Non-specific lipid-transfer protein 2 (LTP2), Arabidopsis thaliana

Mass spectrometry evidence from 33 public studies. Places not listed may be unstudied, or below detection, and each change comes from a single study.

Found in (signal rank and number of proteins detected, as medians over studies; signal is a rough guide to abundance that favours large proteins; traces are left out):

- dry seed [no. 32 of 2800 (1 study)]
- seed [no. 38 of 1400 (3 studies, 19 to 48)]
- seedling [no. 810 of 3800 (13 studies, middle half 440 to 1200)]
- whole plant [no. 1100 of 4600 (3 studies, 770 to 2600)]
- root [no. 1200 of 4700 (2 studies, 880 to 1600)]
- shoot [no. 1200 of 4700 (2 studies, 730 to 1700)]
- leaf [no. 1800 of 3500 (2 studies, 1100 to 2500)]

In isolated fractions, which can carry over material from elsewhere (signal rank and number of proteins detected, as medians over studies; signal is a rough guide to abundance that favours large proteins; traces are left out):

- rosette, apoplast [no. 20 of 820 (1 study)]
- seed, polysomes [no. 62 of 5300 (1 study)]
- seed, monosomes [no. 120 of 6300 (1 study)]
- seed, heat-stable proteome [no. 24 of 250 (1 study)]
- germinating seed, heat-stable proteome [no. 53 of 490 (1 study)]
- seedling, heat-stable proteome [no. 83 of 650 (1 study)]
- seedling, culture medium [no. 120 of 950 (2 studies, 11 to 230)]
- hypocotyl, cytosol [no. 270 of 2900 (1 study)]

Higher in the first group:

- 150 mM NaCl (24 h) vs control medium [roots of 21-day-old Arabidopsis thaliana Col-0 seedlings]: 2.4x (n=3)
- Cvi-0 vs Col-0, imbibed seeds, monosomal fraction [seeds of Arabidopsis thaliana accession Cvi-0 vs seeds of Arabidopsis thaliana accession Col-0]: 2x (n=3)
- gun1-101 clpc1 double mutant (20 days) vs wild type (11 days) [seedlings of Arabidopsis thaliana Col-0]: 2.4x (n=3)
- 150 mM NaCl for 2 days vs untreated, in Col-0 [seedlings of Arabidopsis thaliana Col-0]: 3.7x (n=3)
- rof1 rof2 double mutant vs wild type, both at 22 °C [rof1 rof2 double mutant Arabidopsis thaliana seedlings vs wild-type Arabidopsis thaliana seedlings]: 2.8x (n=3)
- rof1 rof2 double mutant vs wild type, both after heat acclimation at 37 °C [rof1 rof2 double mutant Arabidopsis thaliana seedlings vs wild-type Arabidopsis thaliana seedlings]: 2.5x (n=3)
- lincomycin vs untreated, in Col-0 [6-day-old Arabidopsis thaliana Col-0 seedlings]: 3.1x (n=3)
- var1-1 mutant vs wild type, under cold stress at 12 °C [whole Arabidopsis thaliana plants]: 3.5x (n=3)

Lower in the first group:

- YFP-AFP2 overexpression vs dwa1 dwa2 double mutant, both in dwa1 dwa2 background [dry seeds of Arabidopsis thaliana]: 1.7x (n=3)
- 48 h vs 26 h after imbibition [seeds of Arabidopsis thaliana Col-0]: 1.5x (n=3)
- 24 h white light vs 0 h (etiolated) [whole seedlings of Arabidopsis thaliana Col-0 grown 3 days in the dark]: 530x (n=3)
- 48 h white light vs 0 h (etiolated) [whole seedlings of Arabidopsis thaliana Col-0 grown 3 days in the dark]: 470x (n=3)
- 72 h white light vs 0 h (etiolated) [whole seedlings of Arabidopsis thaliana Col-0 grown 3 days in the dark]: 180x (n=3)
- 96 h white light vs 0 h (etiolated) [whole seedlings of Arabidopsis thaliana Col-0 grown 3 days in the dark]: 93x (n=3)
- carbon starvation vs control with carbon, in atg5 knockout [Arabidopsis thaliana plants]: 2.5x (n=4)
- nitrogen starvation vs control with nitrogen, in atg7 knockout [Arabidopsis thaliana plants]: 2.1x (n=4)
- carbon starvation vs control with carbon, in atg8 nine-gene mutant [Arabidopsis thaliana plants]: 2.2x (n=4)

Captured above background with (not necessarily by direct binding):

- RSB-TurboID pull-down vs YFP-TurboID control [streptavidin pull-downs from biotin-treated Arabidopsis thaliana seedlings expressing TurboID fusions]: 2x (n=3)